TF, Serotransferrin, Sus scrofa

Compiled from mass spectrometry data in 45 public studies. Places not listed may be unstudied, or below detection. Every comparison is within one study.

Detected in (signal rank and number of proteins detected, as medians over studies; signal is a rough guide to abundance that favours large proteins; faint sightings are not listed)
cerebrospinal fluid: rank 2 of 740 (1 study)
right atrium: rank 6 of 5200 (1 study)
lung upper lobe: rank 5 of 2900 (1 study)
blood serum: rank 2 of 320 (1 study)
left atrium: rank 12 of 5200 (1 study)
blood plasma: rank 6 of 1000 (1 study)
lung lower lobe: rank 11 of 3200 (1 study)
right ventricle: rank 14 of 5000 (1 study)
breast: rank 10 of 2200 (1 study)
pituitary gland: rank 19 of 6400 (1 study)
left ventricle: rank 17 of 5000 (1 study)
vocal fold: rank 10 of 1600 (1 study)
distal colon: rank 17 of 3200 (1 study)
liver: rank 27 of 3700 (2 studies, 18 to 36)
lung: rank 34 of 4200 (2 studies, 16 to 51)
artery: rank 37 of 2100 (1 study)
heart: rank 45 of 2400 (1 study)
granulosa cells: rank 67 of 4300 (1 study)
duodenum: rank 63 of 3500 (1 study)
stomach pylorus: rank 67 of 3000 (1 study)
fermented sausage (Sus scrofa with Lactococcus lactis): rank 56 of 1900 (1 study)
heart: rank 53 of 1400 (1 study)
ileum: rank 83 of 3300 (1 study)
jejunum (Sus scrofa domesticus with Porcine epidemic diarrhea virus): rank 52 of 1300 (1 study)
cecum: rank 95 of 3500 (1 study)
skeletal muscle: rank 70 of 1900 (2 studies, 54 to 86)
heart left ventricle: rank 82 of 2400 (2 studies, 26 to 140)
jejunum: rank 99 of 3500 (1 study)
pancreas: rank 140 of 6500 (2 studies, 130 to 160)
endometrium: rank 130 of 5100 (1 study)
lung: rank 110 of 2800 (2 studies, 10 to 210)
proximal colon: rank 130 of 3500 (1 study)
feces (microbial community with Sus scrofa domesticus): rank 30 of 160 (1 study)
ileal contents: rank 41 of 270 (1 study)
small intestine submucosa: rank 100 of 1300 (1 study)
stomach fundus: rank 160 of 2400 (1 study)
jejunum: rank 120 of 1300 (1 study)
skeletal muscle: rank 99 of 780 (1 study)
caudate nucleus: rank 300 of 5100 (1 study)
longissimus dorsi muscle: rank 300 of 5100 (1 study)
kidney: rank 330 of 3300 (1 study)
cerebral cortex: rank 480 of 4600 (1 study)
retina: rank 270 of 610 (1 study)
glomerulus: rank 790 of 1400 (1 study)
oocytes: rank 1100 of 1700 (1 study)

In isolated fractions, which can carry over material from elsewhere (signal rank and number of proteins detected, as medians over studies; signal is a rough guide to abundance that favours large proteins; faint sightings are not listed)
blood serum, depleted of abundant proteins: rank 3 of 390 (1 study)
blood plasma, depleted of abundant proteins: rank 6 of 620 (2 studies, 5 to 7)
wastewater, soluble fraction (Homo sapiens with Sus scrofa with Gallus gallus with Bos taurus with Rattus norvegicus with Mus musculus): rank 10 of 620 (1 study)
gastric parietal cells, stimulation-associated vesicles: rank 44 of 2400 (1 study)
gastric parietal cells, tubulovesicles: rank 49 of 2400 (1 study)
artery, decellularized extracellular matrix: rank 64 of 2400 (1 study)
liver, microsomes: rank 70 of 1000 (2 studies, 27 to 110)
seminal plasma, extracellular vesicles: rank 150 of 1700 (3 studies, 94 to 200)
kidney, cytosol: rank 160 of 1600 (1 study)
breast, decellularized extracellular matrix: rank 160 of 1300 (1 study)
liver, microsomes: rank 250 of 1600 (1 study)
liver, cytosol: rank 240 of 1300 (1 study)

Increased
jejunum of 7-day-old piglets | PEDV infection vs uninfected control | 2× (n=7)
liver microsomes of Göttingen minipigs | postnatal day 28 vs adult | 2.3× (n=4)
liver microsomes of Göttingen minipigs | postnatal day 7 vs adult | 2.1× (n=4)
liver microsomes of Göttingen minipigs | postnatal day 3 vs adult | 1.9× (n=4)
longissimus dorsi muscle of large-body Lijiang pigs | 6 months vs 0 months old, large-body Lijiang pigs | 5.5× (n=3)

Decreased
liver microsomes of Göttingen minipigs | gestational day 108 vs adult | 1.6× (n=4)